mtnX – 2-hydroxy-3-keto-5-methylthiopentenyl-1-phosphate phosphatase in Bacillus subtilis

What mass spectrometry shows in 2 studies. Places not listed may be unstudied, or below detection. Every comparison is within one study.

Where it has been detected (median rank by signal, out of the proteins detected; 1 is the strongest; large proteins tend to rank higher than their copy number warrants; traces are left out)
- pellicle biofilm — rank 650 of 2500 (1 study)

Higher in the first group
- pellicle biofilm of Bacillus subtilis NCIB 3610; 20 h vs 8 h of biofilm growth: 2.1x (n=3)

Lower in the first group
- Bacillus subtilis strain 168 (KM0) cells grown in mineral salt medium; 75 g/L surfactin (10 min) vs untreated: 1.9x (n=3)